== PDZ and LIM domain 1 (PDLIM1), Macaca mulatta ==

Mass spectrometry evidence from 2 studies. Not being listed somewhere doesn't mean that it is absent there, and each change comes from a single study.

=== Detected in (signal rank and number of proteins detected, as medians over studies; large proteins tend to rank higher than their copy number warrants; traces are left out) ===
- femoral artery — no. 130 of 3500 (1 study)
- aortic arch — no. 170 of 4800 (1 study)
- carotid artery — no. 200 of 4500 (1 study)
- femoral vein — no. 200 of 3300 (1 study)
- lung — no. 450 of 6200 (1 study)
- duodenum — no. 490 of 5900 (1 study)
- cecum — no. 560 of 6500 (1 study)
- skin of back — no. 510 of 5300 (1 study)
- spleen — no. 560 of 6400 (1 study)
- ileocecum — no. 620 of 5300 (1 study)
- thymus — no. 800 of 6800 (1 study)
- heart — no. 580 of 3300 (1 study)
- thyroid gland — no. 720 of 5000 (1 study)
- facial skin — no. 610 of 3400 (1 study)
- stomach — no. 880 of 6600 (1 study)
- uterus — no. 950 of 4800 (1 study)
- fallopian tube — no. 1200 of 6400 (1 study)
- pancreas — no. 1400 of 5300 (1 study)
- kidney — no. 1700 of 5900 (1 study)
- ovary — no. 1500 of 4400 (1 study)
- liver — no. 1700 of 4900 (1 study)
- skeletal muscle — no. 1200 of 2000 (1 study)
- adrenal gland — no. 2200 of 7100 (1 study)

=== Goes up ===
- albumin-depleted amniotic fluid from pregnant rhesus macaques | gestation day 110 vs day 85 | 1.9-fold (n=7)
- ovary of female rhesus macaques | elderly (23-27 years) vs juvenile (3 years) | 3-fold (n=4)